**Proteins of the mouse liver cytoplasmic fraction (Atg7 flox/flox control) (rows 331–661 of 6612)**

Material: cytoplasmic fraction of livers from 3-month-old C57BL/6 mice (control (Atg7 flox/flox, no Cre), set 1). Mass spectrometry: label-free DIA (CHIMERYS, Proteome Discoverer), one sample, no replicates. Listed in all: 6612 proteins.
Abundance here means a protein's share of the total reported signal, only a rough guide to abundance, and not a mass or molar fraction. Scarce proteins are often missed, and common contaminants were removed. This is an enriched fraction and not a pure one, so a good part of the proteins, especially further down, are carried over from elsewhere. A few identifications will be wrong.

| gene | description | amount (%) | known location |
| --- | --- | --- | --- |
| Pon1 | Serum paraoxonase/arylesterase 1 | 0.051 | secreted and extracellular space |
| Ech1 | Delta(3,5)-Delta(2,4)-dienoyl-CoA isomerase, mitochondrial | 0.051 | mitochondrion and peroxisome |
| Cbs | Cystathionine beta-synthase | 0.051 | cytoplasm and nucleus |
| Tars1 | Threonine--tRNA ligase 1, cytoplasmic | 0.051 | cytoplasm |
| Rps3a | Small ribosomal subunit protein eS1 | 0.051 | cytoplasm and nucleus |
| Rpl5 | Large ribosomal subunit protein uL18 | 0.05 | cytoplasm and nucleus |
| Gatd3 | Glutamine amidotransferase-like class 1 domain-containing protein 3, mitochondrial | 0.05 | mitochondrion |
| Ttc38 | Tetratricopeptide repeat protein 38 | 0.05 |  |
| Rdx | Radixin | 0.049 | cell membrane and cytoplasm |
| Nit2 | Omega-amidase NIT2 | 0.049 | cytoplasm |
| Faah | Fatty-acid amide hydrolase 1 | 0.049 | endoplasmic reticulum and Golgi |
| Spr | Sepiapterin reductase | 0.049 | cytoplasm |
| Dpyd | Dihydropyrimidine dehydrogenase [NADP(+)] | 0.049 | cytoplasm |
| Adh5 | Alcohol dehydrogenase class-3 | 0.048 | cytoplasm |
| Lrpprc | Leucine-rich PPR motif-containing protein, mitochondrial | 0.048 | mitochondrion and nucleus |
| Pnp | Purine nucleoside phosphorylase | 0.048 | cytoplasm |
| Rps14 | Small ribosomal subunit protein uS11 | 0.048 | cytoplasm and nucleus |
| Sult2a8 | Sulfotransferase 2A8 | 0.048 | cytoplasm and cytosol |
| Pebp1 | Phosphatidylethanolamine-binding protein 1 | 0.047 | cytoplasm |
| Psme1 | Proteasome activator complex subunit 1 | 0.047 |  |
| Ctsb | Cathepsin B | 0.047 | lysosome and melanosome |
| Rps18 | Small ribosomal subunit protein uS13 | 0.047 | cytoplasm |
| Gstt3 | Glutathione S-transferase theta-3 | 0.047 | cytoplasm |
| Rpl6 | Large ribosomal subunit protein eL6 | 0.047 | cytoplasm and cytosol |
| Mmut | Methylmalonyl-CoA mutase, mitochondrial | 0.047 | mitochondrion and cytoplasm |
| Park7 | Parkinson disease protein 7 homolog | 0.047 | cell membrane and cytoplasm |
| Dhdh | Trans-1,2-dihydrobenzene-1,2-diol dehydrogenase | 0.047 |  |
| Atp2a2 | Sarcoplasmic/endoplasmic reticulum calcium ATPase 2 | 0.046 | endoplasmic reticulum and sarcoplasmic reticulum membrane |
| Rab10 | Ras-related protein Rab-10 | 0.046 | cytoplasmic vesicle membrane and Golgi |
| Hibch | 3-hydroxyisobutyryl-CoA hydrolase, mitochondrial | 0.046 | mitochondrion |
| Cyp2b9 | Cytochrome P450 2B9 | 0.045 | endoplasmic reticulum and microsome membrane |
| Eprs1 | Bifunctional glutamate/proline--tRNA ligase | 0.045 | cytoplasm and cytosol |
| Crot | Peroxisomal carnitine O-octanoyltransferase | 0.045 | peroxisome |
| Pgrmc1 | Membrane-associated progesterone receptor component 1 | 0.045 | microsome membrane and endoplasmic reticulum |
| Prodh | Proline dehydrogenase 1, mitochondrial | 0.045 | mitochondrion |
| Aldh1a7 | Aldehyde dehydrogenase, cytosolic 1 | 0.045 | cytoplasm |
| Tln1 | Talin-1 | 0.045 | cell projection and ruffle membrane |
| Ddost | Dolichyl-diphosphooligosaccharide--protein glycosyltransferase 48 kDa subunit | 0.045 | endoplasmic reticulum |
| Rps16 | Small ribosomal subunit protein uS9 | 0.044 | cytoplasm and nucleus |
| Aldoa | Fructose-bisphosphate aldolase A | 0.044 | cytoplasm and myofibril |
| Gcat | 2-amino-3-ketobutyrate coenzyme A ligase, mitochondrial | 0.044 | mitochondrion and nucleus |
| Cpt1a | Carnitine O-palmitoyltransferase 1, liver isoform | 0.043 | mitochondrion |
| Kmo | Kynurenine 3-monooxygenase | 0.043 | mitochondrion |
| Flnb | Filamin-B | 0.043 | cytoplasm and cell cortex |
| Tuba4a | Tubulin alpha-4A chain | 0.043 | cytoplasm and cytoskeleton |
| Dpp4 | Dipeptidyl peptidase 4 | 0.043 | secreted and cell membrane |
| Gsta3 | Glutathione S-transferase A3 | 0.043 | cytoplasm |
| Dars1 | Aspartate--tRNA ligase, cytoplasmic | 0.043 | cytoplasm |
| Hint1 | Adenosine 5'-monophosphoramidase HINT1 | 0.043 | cytoplasm and nucleus |
| Pcbp1 | Poly(rC)-binding protein 1 | 0.043 | nucleus and cytoplasm |
| Dync1h1 | Cytoplasmic dynein 1 heavy chain 1 | 0.043 | cytoplasm and cytoskeleton |
| Lrp1 | Prolow-density lipoprotein receptor-related protein 1 | 0.042 | cell membrane and membrane |
| Dstn | Destrin | 0.042 |  |
| Rps6 | Small ribosomal subunit protein eS6 | 0.042 | cytoplasm and nucleus |
| Qprt | Nicotinate-nucleotide pyrophosphorylase [carboxylating] | 0.042 |  |
| Acox2 | Peroxisomal acyl-coenzyme A oxidase 2 | 0.042 | peroxisome |
| Q91V76 | Ester hydrolase C11orf54 homolog | 0.042 | nucleus and cytoplasm |
| Lgals9 | Galectin-9 | 0.041 | cytoplasm and nucleus |
| Sult2a1 | Sulfotransferase 2A1 | 0.041 | cytoplasm |
| Xdh | Xanthine dehydrogenase/oxidase | 0.041 | cytoplasm and peroxisome |
| Aox3 | Aldehyde oxidase 3 | 0.041 | cytoplasm |
| Tgm2 | Protein-glutamine gamma-glutamyltransferase 2 | 0.041 | cytoplasm and cytosol |
| Uqcrfs1 | Cytochrome b-c1 complex subunit Rieske, mitochondrial | 0.041 | mitochondrion |
| Rpl7 | Large ribosomal subunit protein uL30 | 0.041 | cytoplasm |
| Hspa4 | Heat shock 70 kDa protein 4 | 0.041 | cytoplasm |
| Serpina1d | Alpha-1-antitrypsin 1-4 | 0.041 | secreted |
| Cycs | Cytochrome c, somatic | 0.041 | mitochondrion |
| Cct8 | T-complex protein 1 subunit theta | 0.04 | cytoplasm and cytoskeleton |
| Bckdha | 2-oxoisovalerate dehydrogenase subunit alpha, mitochondrial | 0.04 | mitochondrion |
| Cs | Citrate synthase, mitochondrial | 0.04 | mitochondrion |
| Arf5 | ADP-ribosylation factor 5 | 0.04 | Golgi and cytoplasm |
| Cct3 | T-complex protein 1 subunit gamma | 0.04 | cytoplasm |
| Gls2 | Glutaminase liver isoform, mitochondrial | 0.04 | mitochondrion |
| Sfxn1 | Sideroflexin-1 | 0.04 | mitochondrion |
| Cpox | Oxygen-dependent coproporphyrinogen-III oxidase, mitochondrial | 0.04 | mitochondrion |
| Mccc2 | Methylcrotonoyl-CoA carboxylase beta chain, mitochondrial | 0.04 | mitochondrion |
| Ttpa | Alpha-tocopherol transfer protein | 0.04 | cytoplasm |
| Decr2 | Peroxisomal 2,4-dienoyl-CoA reductase [(3E)-enoyl-CoA-producing] | 0.039 | peroxisome |
| Cyp3a41a | Cytochrome P450 3A41 | 0.039 | endoplasmic reticulum and microsome membrane |
| Mtarc1 | Mitochondrial amidoxime-reducing component 1 | 0.039 | mitochondrion and membrane |
| Rplp2 | Large ribosomal subunit protein P2 | 0.039 |  |
| Coq8a | Atypical kinase COQ8A, mitochondrial | 0.038 | mitochondrion |
| Dcxr | L-xylulose reductase | 0.038 | membrane and apical cell membrane |
| Iigp1 | Interferon-inducible GTPase 1 | 0.038 | cytoplasm and nucleus |
| Ddah1 | N(G),N(G)-dimethylarginine dimethylaminohydrolase 1 | 0.038 |  |
| Tubb2a | Tubulin beta-2A chain | 0.038 | cytoplasm and cytoskeleton |
| Sqor | Sulfide:quinone oxidoreductase, mitochondrial | 0.038 | mitochondrion |
| Rps13 | Small ribosomal subunit protein uS15 | 0.038 | cytoplasm and nucleus |
| Cryz | Quinone oxidoreductase | 0.038 | cytoplasm |
| Chdh | Choline dehydrogenase, mitochondrial | 0.038 | mitochondrion |
| Rpl18a | Large ribosomal subunit protein eL20 | 0.038 | cytoplasm |
| Acaca | Acetyl-CoA carboxylase 1 | 0.037 | cytoplasm and cytosol |
| Atp5me | ATP synthase F(0) complex subunit e, mitochondrial | 0.037 | mitochondrion |
| Mpst | 3-mercaptopyruvate sulfurtransferase | 0.037 | cytoplasm and mitochondrion |
| Acot2 | Acyl-coenzyme A thioesterase 2, mitochondrial | 0.037 | mitochondrion |
| Hpx | Hemopexin | 0.037 | secreted |
| Mtarc2 | Mitochondrial amidoxime reducing component 2 | 0.036 | mitochondrion and peroxisome |
| Ap1b1 | AP-1 complex subunit beta-1 | 0.036 | cytoplasmic vesicle and clathrin-coated vesicle membrane |
| Gsto1 | Glutathione S-transferase omega-1 | 0.036 | cytoplasm and cytosol |
| Cyp3a13 | Cytochrome P450 3A13 | 0.036 | endoplasmic reticulum and microsome membrane |
| Rpl13a | Large ribosomal subunit protein uL13 | 0.036 | cytoplasm |
| Acad11 | Acyl-CoA dehydrogenase family member 11 | 0.036 | peroxisome and mitochondrion |
| Slc25a10 | Mitochondrial dicarboxylate carrier | 0.036 | mitochondrion |
| Psmd2 | 26S proteasome non-ATPase regulatory subunit 2 | 0.036 |  |
| Rpl27a | Large ribosomal subunit protein uL15 | 0.035 | cytoplasm |
| Rpl17 | Large ribosomal subunit protein uL22 | 0.035 | cytoplasm |
| Acsm5 | Acyl-coenzyme A synthetase ACSM5, mitochondrial | 0.035 | mitochondrion |
| Rpl27 | Large ribosomal subunit protein eL27 | 0.035 | cytoplasm and cytosol |
| Gstm3 | Glutathione S-transferase Mu 3 | 0.035 | cytoplasm |
| Sec14l4 | SEC14-like protein 4 | 0.035 |  |
| Dlst | Dihydrolipoyllysine-residue succinyltransferase component of 2-oxoglutarate dehydrogenase complex, mitochondrial | 0.035 | mitochondrion and nucleus |
| Gstt2 | Glutathione S-transferase theta-2 | 0.035 | cytoplasm and cytosol |
| Cyp4a14 | Cytochrome P450 4A14 | 0.034 | endoplasmic reticulum and microsome membrane |
| Abcb11 | Bile salt export pump | 0.034 | apical cell membrane and recycling endosome membrane |
| Ndufa9 | NADH dehydrogenase [ubiquinone] 1 alpha subcomplex subunit 9, mitochondrial | 0.034 | mitochondrion |
| Erap1 | Endoplasmic reticulum aminopeptidase 1 | 0.034 | endoplasmic reticulum |
| Rpl3 | Large ribosomal subunit protein uL3 | 0.034 | nucleus and nucleolus |
| Vars1 | Valine--tRNA ligase | 0.034 |  |
| Dhrs1 | Dehydrogenase/reductase SDR family member 1 | 0.034 | endoplasmic reticulum |
| Apob | Apolipoprotein B-100 | 0.034 | cytoplasm and secreted |
| Ncl | Nucleolin | 0.034 | nucleus and nucleolus |
| Ndufs3 | NADH dehydrogenase [ubiquinone] iron-sulfur protein 3, mitochondrial | 0.034 | mitochondrion |
| Gc | Vitamin D-binding protein | 0.034 | secreted |
| Aars1 | Alanine--tRNA ligase, cytoplasmic | 0.034 | cytoplasm and nucleus |
| Taldo1 | Transaldolase | 0.034 | nucleus and cytoplasm |
| Pls3 | Plastin-3 | 0.034 | cytoplasm |
| Rps19 | Small ribosomal subunit protein eS19 | 0.034 | cytoplasm and nucleus |
| Psmd1 | 26S proteasome non-ATPase regulatory subunit 1 | 0.033 |  |
| Cct2 | T-complex protein 1 subunit beta | 0.033 | cytoplasm |
| Hsd17b13 | 17-beta-hydroxysteroid dehydrogenase 13 | 0.033 | lipid droplet and endoplasmic reticulum |
| Rps7 | Small ribosomal subunit protein eS7 | 0.033 | cytoplasm and cytoskeleton |
| Pbld2 | Phenazine biosynthesis-like domain-containing protein 2 | 0.033 |  |
| Sec23a | Protein transport protein Sec23A | 0.033 | cytoplasmic vesicle and copii-coated vesicle membrane |
| Rps10 | Small ribosomal subunit protein eS10 | 0.033 | cytoplasm and nucleus |
| Slc25a1 | Tricarboxylate transport protein, mitochondrial | 0.033 | mitochondrion |
| Cyb5b | Cytochrome b5 type B | 0.033 | mitochondrion |
| Eif5a | Eukaryotic translation initiation factor 5A-1 | 0.033 | cytoplasm and nucleus |
| Cyp2c54 | Cytochrome P450 2C54 | 0.033 | endoplasmic reticulum and microsome membrane |
| Pdha1 | Pyruvate dehydrogenase E1 component subunit alpha, somatic form, mitochondrial | 0.032 | mitochondrion |
| Cyp2c37 | Cytochrome P450 2C37 | 0.032 | endoplasmic reticulum and microsome membrane |
| Aldh5a1 | Succinate-semialdehyde dehydrogenase, mitochondrial | 0.032 | mitochondrion |
| Calm2 | Calmodulin-2 | 0.032 | cytoplasm and cytoskeleton |
| Rps28 | Small ribosomal subunit protein eS28 | 0.032 | cytoplasm and cytosol |
| Acaa1a | 3-ketoacyl-CoA thiolase A, peroxisomal | 0.032 | peroxisome |
| Rps21 | Small ribosomal subunit protein eS21 | 0.032 | cytoplasm and cytosol |
| Rps4x | Small ribosomal subunit protein eS4 | 0.032 | cytoplasm and nucleus |
| Hnrnpk | Heterogeneous nuclear ribonucleoprotein K | 0.032 | cytoplasm and nucleus |
| Bckdhb | 2-oxoisovalerate dehydrogenase subunit beta, mitochondrial | 0.032 | mitochondrion |
| Rpl23 | Large ribosomal subunit protein uL14 | 0.032 | cytoplasm |
| Stt3a | Dolichyl-diphosphooligosaccharide--protein glycosyltransferase subunit STT3A | 0.032 | endoplasmic reticulum |
| Slc25a15 | Mitochondrial ornithine transporter 1 | 0.032 | mitochondrion |
| Nudt7 | Peroxisomal coenzyme A diphosphatase NUDT7 | 0.031 | peroxisome |
| Sptan1 | Spectrin alpha chain, non-erythrocytic 1 | 0.031 | cytoplasm and cytoskeleton |
| Hagh | Hydroxyacylglutathione hydrolase, mitochondrial | 0.031 | mitochondrion and cytoplasm |
| Stip1 | Stress-induced-phosphoprotein 1 | 0.031 | cytoplasm and nucleus |
| Fdps | Farnesyl pyrophosphate synthase | 0.031 | cytoplasm |
| Nadk2 | NAD kinase 2, mitochondrial | 0.031 | mitochondrion |
| Rpl14 | Large ribosomal subunit protein eL14 | 0.031 | cytoplasm |
| Gk | Glycerol kinase | 0.031 | mitochondrion and nucleus |
| Cndp2 | Cytosolic non-specific dipeptidase | 0.031 | cytoplasm |
| Fga | Fibrinogen alpha chain | 0.031 | secreted |
| Ugt3a2 | UDP-glucuronosyltransferase 3A2 | 0.031 | membrane |
| Oplah | 5-oxoprolinase | 0.031 | cytoplasm and cytosol |
| Rpl30 | Large ribosomal subunit protein eL30 | 0.031 | cytoplasm |
| Rpl18 | Large ribosomal subunit protein eL18 | 0.031 | cytoplasm and cytosol |
| Asgr1 | Asialoglycoprotein receptor 1 | 0.03 | membrane |
| Ttr | Transthyretin | 0.03 | secreted |
| Actr3 | Actin-related protein 3 | 0.03 | cytoplasm and cytoskeleton |
| Mup17 | Major urinary protein 17 | 0.03 | secreted |
| Reep6 | Receptor expression-enhancing protein 6 | 0.03 | endoplasmic reticulum and cytoplasmic vesicle |
| Ran | GTP-binding nuclear protein Ran | 0.03 | nucleus and cytoplasm |
| Ces1c | Carboxylesterase 1C | 0.03 | endoplasmic reticulum |
| Ndufs2 | NADH dehydrogenase [ubiquinone] iron-sulfur protein 2, mitochondrial | 0.03 | mitochondrion |
| Pabpc1 | Polyadenylate-binding protein 1 | 0.03 | cytoplasm and stress granule |
| Mat2a | S-adenosylmethionine synthase isoform type-2 | 0.03 |  |
| Rps17 | Small ribosomal subunit protein eS17 | 0.03 | cytoplasm and nucleus |
| Copb2 | Coatomer subunit beta' | 0.029 | cytoplasm and cytosol |
| Serpinb1a | Leukocyte elastase inhibitor A | 0.029 | secreted and cytoplasm |
| Pcbd1 | Pterin-4-alpha-carbinolamine dehydratase | 0.029 | cytoplasm and nucleus |
| Cyp2c70 | Cytochrome P450 2C70 | 0.029 | endoplasmic reticulum and microsome membrane |
| Cisd1 | CDGSH iron-sulfur domain-containing protein 1 | 0.029 | mitochondrion |
| H6pd | GDH/6PGL endoplasmic bifunctional protein | 0.029 | endoplasmic reticulum |
| Psma6 | Proteasome subunit alpha type-6 | 0.029 | cytoplasm and nucleus |
| Jpt1 | Jupiter microtubule associated homolog 1 | 0.029 | nucleus and cytoplasm |
| Prkcsh | Glucosidase 2 subunit beta | 0.029 | endoplasmic reticulum |
| Cluh | Clustered mitochondria protein homolog | 0.029 | cytoplasm and cytoplasmic granule |
| Amacr | Alpha-methylacyl-CoA racemase | 0.028 | peroxisome and mitochondrion |
| Copb1 | Coatomer subunit beta | 0.028 | cytoplasm and Golgi |
| Eef1b | Elongation factor 1-beta | 0.028 |  |
| Dhrs4 | Dehydrogenase/reductase SDR family member 4 | 0.028 | peroxisome |
| Gckr | Glucokinase regulatory protein | 0.028 | cytoplasm and nucleus |
| Galm | Galactose mutarotase | 0.028 | cytoplasm |
| Immt | MICOS complex subunit Mic60 | 0.028 | mitochondrion |
| Ugt1a6 | UDP-glucuronosyltransferase 1A6 | 0.028 | microsome and endoplasmic reticulum |
| Tcp1 | T-complex protein 1 subunit alpha | 0.028 | cytoplasm and cytosol |
| Psmd3 | 26S proteasome non-ATPase regulatory subunit 3 | 0.028 |  |
| Fgg | Fibrinogen gamma chain | 0.028 | secreted |
| Rnh1 | Ribonuclease inhibitor | 0.028 | cytoplasm and nucleus |
| Mug2 | Murinoglobulin-2 | 0.027 | secreted |
| Rpl31 | Large ribosomal subunit protein eL31 | 0.027 | cytoplasm |
| Ssr4 | Translocon-associated protein subunit delta | 0.027 | endoplasmic reticulum |
| Lta4h | Leukotriene A-4 hydrolase | 0.027 | cytoplasm |
| Rps15a | Small ribosomal subunit protein uS8 | 0.027 | cytoplasm and nucleus |
| Lman1 | Protein ERGIC-53 | 0.027 | endoplasmic reticulum and Golgi |
| Hint2 | Adenosine 5'-monophosphoramidase HINT2 | 0.027 | mitochondrion |
| Ap2a2 | AP-2 complex subunit alpha-2 | 0.027 | cell membrane and membrane |
| Tecr | Very-long-chain enoyl-CoA reductase | 0.027 | endoplasmic reticulum |
| Acad9 | Complex I assembly factor ACAD9, mitochondrial | 0.027 | mitochondrion |
| Rpl9 | Large ribosomal subunit protein uL6 | 0.027 | cytoplasm |
| Sar1b | Small COPII coat GTPase SAR1B | 0.027 | endoplasmic reticulum and Golgi |
| Cct4 | T-complex protein 1 subunit delta | 0.027 | cytoplasm and melanosome |
| Rpl13 | Large ribosomal subunit protein eL13 | 0.027 | cytoplasm |
| Aspdh | Aspartate dehydrogenase domain-containing protein | 0.026 |  |
| Gldc | Glycine dehydrogenase (decarboxylating), mitochondrial | 0.026 | mitochondrion |
| Rps5 | Small ribosomal subunit protein uS7 | 0.026 | cytoplasm and nucleus |
| Cand1 | Cullin-associated NEDD8-dissociated protein 1 | 0.026 | cytoplasm and nucleus |
| Psme2 | Proteasome activator complex subunit 2 | 0.026 |  |
| Psmc3 | 26S proteasome regulatory subunit 6A | 0.026 | cytoplasm and nucleus |
| Rps12 | Small ribosomal subunit protein eS12 | 0.026 | nucleus and nucleolus |
| Fkbp4 | Peptidyl-prolyl cis-trans isomerase FKBP4 | 0.026 | cytoplasm and cytosol |
| Fgb | Fibrinogen beta chain | 0.026 | secreted |
| Psmd11 | 26S proteasome non-ATPase regulatory subunit 11 | 0.026 |  |
| Letm1 | Mitochondrial proton/calcium exchanger protein | 0.026 | mitochondrion |
| Acad10 | Acyl-CoA dehydrogenase family member 10 | 0.026 |  |
| Gamt | Guanidinoacetate N-methyltransferase | 0.026 | cell projection and microvillus |
| Acad8 | Isobutyryl-CoA dehydrogenase, mitochondrial | 0.026 | mitochondrion |
| Uqcrb | Cytochrome b-c1 complex subunit 7 | 0.026 | mitochondrion |
| Pcyt2 | Ethanolamine-phosphate cytidylyltransferase | 0.025 |  |
| Sec31a | Protein transport protein Sec31A | 0.025 | cytoplasm and cytoplasmic vesicle |
| Psma7 | Proteasome subunit alpha type-7 | 0.025 | cytoplasm and nucleus |
| Surf4 | Surfeit locus protein 4 | 0.025 | endoplasmic reticulum and Golgi |
| Pter | N-acetyltaurine hydrolase | 0.025 | cytoplasm and cytosol |
| Psmc2 | 26S proteasome regulatory subunit 7 | 0.025 | cytoplasm |
| Arcn1 | Coatomer subunit delta | 0.025 | cytoplasm and Golgi |
| Rpl10a | Large ribosomal subunit protein uL1 | 0.025 | cytoplasm |
| Ahsg | Alpha-2-HS-glycoprotein | 0.025 | secreted |
| Rab7a | Ras-related protein Rab-7a | 0.025 | cytoplasmic vesicle and phagosome membrane |
| Csad | Cysteine sulfinic acid decarboxylase | 0.025 |  |
| Hmgb1 | High mobility group protein B1 | 0.025 | nucleus and cytoplasm |
| Pa2g4 | Proliferation-associated protein 2G4 | 0.025 | cytoplasm and nucleus |
| Cct7 | T-complex protein 1 subunit eta | 0.025 | cytoplasm |
| Slc25a11 | Mitochondrial 2-oxoglutarate/malate carrier protein | 0.025 | mitochondrion |
| Pdhb | Pyruvate dehydrogenase E1 component subunit beta, mitochondrial | 0.025 | mitochondrion |
| Larp7 | La-related protein 7 | 0.025 | nucleus and nucleoplasm |
| Ldhd | Probable D-lactate dehydrogenase, mitochondrial | 0.025 | mitochondrion |
| Ndufa10 | NADH dehydrogenase [ubiquinone] 1 alpha subcomplex subunit 10, mitochondrial | 0.025 | mitochondrion |
| Hsd3b3 | 3 beta-hydroxysteroid dehydrogenase/Delta 5-->4-isomerase type 3 | 0.024 | endoplasmic reticulum and mitochondrion |
| Bpnt1 | 3'(2'),5'-bisphosphate nucleotidase 1 | 0.024 |  |
| Coasy | Bifunctional coenzyme A synthase | 0.024 | cytoplasm and mitochondrion |
| Rpl15 | Large ribosomal subunit protein eL15 | 0.024 | cytoplasm |
| Eif3b | Eukaryotic translation initiation factor 3 subunit B | 0.024 | cytoplasm and stress granule |
| Cmbl | Carboxymethylenebutenolidase homolog | 0.024 | cytoplasm and cytosol |
| Ptges3 | Prostaglandin E synthase 3 | 0.024 | cytoplasm |
| Pgd | 6-phosphogluconate dehydrogenase, decarboxylating | 0.024 | cytoplasm |
| Cyp4a10 | Cytochrome P450 4A10 | 0.024 | endoplasmic reticulum and microsome membrane |
| Acta2 | Actin, aortic smooth muscle | 0.024 | cytoplasm and cytoskeleton |
| Ndufa13 | NADH dehydrogenase [ubiquinone] 1 alpha subcomplex subunit 13 | 0.024 | mitochondrion and nucleus |
| Ddc | Aromatic-L-amino-acid decarboxylase | 0.024 |  |
| Nampt | Nicotinamide phosphoribosyltransferase | 0.024 | nucleus and cytoplasm |
| Lman2 | Vesicular integral-membrane protein VIP36 | 0.024 | Golgi |
| Pdia5 | Protein disulfide-isomerase A5 | 0.024 | endoplasmic reticulum |
| Rps9 | Small ribosomal subunit protein uS4 | 0.024 | cytoplasm and nucleus |
| Dglucy | D-glutamate cyclase, mitochondrial | 0.024 | mitochondrion |
| Nars1 | Asparagine--tRNA ligase, cytoplasmic | 0.023 | cytoplasm |
| Nqo2 | Ribosyldihydronicotinamide dehydrogenase [quinone] | 0.023 | cytoplasm |
| Ctsd | Cathepsin D | 0.023 | lysosome and melanosome |
| Fggy | FGGY carbohydrate kinase domain-containing protein | 0.023 |  |
| Arf3 | ADP-ribosylation factor 3 | 0.023 | Golgi and cytoplasm |
| Blvrb | Flavin reductase (NADPH) | 0.023 | cytoplasm |
| Vim | Vimentin | 0.023 | cytoplasm and cytoskeleton |
| Naca | Nascent polypeptide-associated complex subunit alpha, muscle-specific form | 0.023 | cytoplasm and nucleus |
| Psma5 | Proteasome subunit alpha type-5 | 0.023 | cytoplasm and nucleus |
| Nit1 | Deaminated glutathione amidase | 0.023 | mitochondrion and cytoplasm |
| Eif4g1 | Eukaryotic translation initiation factor 4 gamma 1 | 0.023 | cytoplasm and nucleus |
| Psma1 | Proteasome subunit alpha type-1 | 0.023 | cytoplasm and nucleus |
| Plec | Plectin | 0.023 | cytoplasm and cytoskeleton |
| Ptgr3 | Prostaglandin reductase-3 | 0.023 | peroxisome |
| Ddx3y | ATP-dependent RNA helicase DDX3Y | 0.023 | cytoplasm and nucleus |
| Nherf1 | Na(+)/H(+) exchange regulatory cofactor NHE-RF1 | 0.023 | cytoplasm and apical cell membrane |
| Eif3a | Eukaryotic translation initiation factor 3 subunit A | 0.023 | cytoplasm and cytoskeleton |
| Anxa4 | Annexin A4 | 0.023 | zymogen granule membrane |
| Psmd6 | 26S proteasome non-ATPase regulatory subunit 6 | 0.023 |  |
| Dlat | Dihydrolipoyllysine-residue acetyltransferase component of pyruvate dehydrogenase complex, mitochondrial | 0.023 | mitochondrion |
| Hsdl2 | Hydroxysteroid dehydrogenase-like protein 2 | 0.023 | peroxisome and mitochondrion |
| Mvp | Major vault protein | 0.023 | cytoplasm and nucleus |
| Ehd3 | EH domain-containing protein 3 | 0.023 | recycling endosome membrane and cell membrane |
| Rps24 | Small ribosomal subunit protein eS24 | 0.022 | cytoplasm and nucleus |
| Lrrc59 | Leucine-rich repeat-containing protein 59 | 0.022 | microsome membrane and endoplasmic reticulum |
| Hsd17b6 | 17-beta-hydroxysteroid dehydrogenase type 6 | 0.022 | microsome membrane and early endosome membrane |
| Sds | L-serine dehydratase/L-threonine deaminase | 0.022 | cytoplasm |
| Mpc2 | Mitochondrial pyruvate carrier 2 | 0.022 | mitochondrion |
| C1qbp | Complement component 1 Q subcomponent-binding protein, mitochondrial | 0.022 | mitochondrion and nucleus |
| Ndufb10 | NADH dehydrogenase [ubiquinone] 1 beta subcomplex subunit 10 | 0.022 | mitochondrion |
| Phyh | Phytanoyl-CoA dioxygenase, peroxisomal | 0.022 | peroxisome |
| Actr2 | Actin-related protein 2 | 0.022 | cytoplasm and cytoskeleton |
| Ca2 | Carbonic anhydrase 2 | 0.022 | cytoplasm and cell membrane |
| Rpl22 | Large ribosomal subunit protein eL22 | 0.022 | cytoplasm |
| Glod4 | Glyoxalase domain-containing protein 4 | 0.022 | mitochondrion |
| Psma2 | Proteasome subunit alpha type-2 | 0.022 | cytoplasm and nucleus |
| Ndufv2 | NADH dehydrogenase [ubiquinone] flavoprotein 2, mitochondrial | 0.022 | mitochondrion |
| Atp11c | Phospholipid-transporting ATPase 11C | 0.022 | cell membrane and endoplasmic reticulum |
| Psmd12 | 26S proteasome non-ATPase regulatory subunit 12 | 0.022 |  |
| Arhgdia | Rho GDP-dissociation inhibitor 1 | 0.022 | cytoplasm |
| Hnrnpa2b1 | Heterogeneous nuclear ribonucleoproteins A2/B1 | 0.021 | nucleus and nucleoplasm |
| Ddb1 | DNA damage-binding protein 1 | 0.021 | cytoplasm and nucleus |
| Psmc5 | 26S proteasome regulatory subunit 8 | 0.021 | cytoplasm and nucleus |
| Cyp2j5 | Cytochrome P450 2J5 | 0.021 | endoplasmic reticulum and microsome membrane |
| Hsd17b8 | (3R)-3-hydroxyacyl-CoA dehydrogenase | 0.021 | mitochondrion |
| Eci2 | Enoyl-CoA delta isomerase 2 | 0.021 | mitochondrion and peroxisome |
| Gpt2 | Alanine aminotransferase 2 | 0.021 |  |
| Ces3b | Carboxylesterase 3B | 0.021 | endoplasmic reticulum |
| Dnpep | Aspartyl aminopeptidase | 0.021 | cytoplasm |
| Rps11 | Small ribosomal subunit protein uS17 | 0.021 | cytoplasm and nucleus |
| Vcl | Vinculin | 0.021 | cell membrane and cell junction |
| Gsta4 | Glutathione S-transferase A4 | 0.021 | cytoplasm |
| Serpinc1 | Antithrombin-III | 0.021 | secreted and extracellular space |
| Rpl36 | Large ribosomal subunit protein eL36 | 0.021 | cytoplasm and cytosol |
| Hsd17b2 | Estradiol 17-beta-dehydrogenase 2 | 0.021 | endoplasmic reticulum |
| St13 | Hsc70-interacting protein | 0.021 | cytoplasm |
| Fech | Ferrochelatase, mitochondrial | 0.021 | mitochondrion |
| Gpd2 | Glycerol-3-phosphate dehydrogenase, mitochondrial | 0.021 | mitochondrion |
| Slc25a20 | Mitochondrial carnitine/acylcarnitine carrier protein | 0.021 | mitochondrion |
| Ybx1 | Y-box-binding protein 1 | 0.021 | cytoplasm and nucleus |
| Ywhag | 14-3-3 protein gamma | 0.021 | cytoplasm and cytosol |
| Urah | 5-hydroxyisourate hydrolase | 0.02 | peroxisome |
| Idh3a | Isocitrate dehydrogenase [NAD] subunit alpha, mitochondrial | 0.02 | mitochondrion |
| Rdh16 | Retinol dehydrogenase 16 | 0.02 | endoplasmic reticulum and microsome membrane |
| Copg1 | Coatomer subunit gamma-1 | 0.02 | cytoplasm and cytosol |
| Atic | Bifunctional purine biosynthesis protein ATIC | 0.02 | cytoplasm and cytosol |
| Mettl26 | Methyltransferase-like 26 | 0.02 |  |
| Rars1 | Arginine--tRNA ligase, cytoplasmic | 0.02 | cytoplasm and cytosol |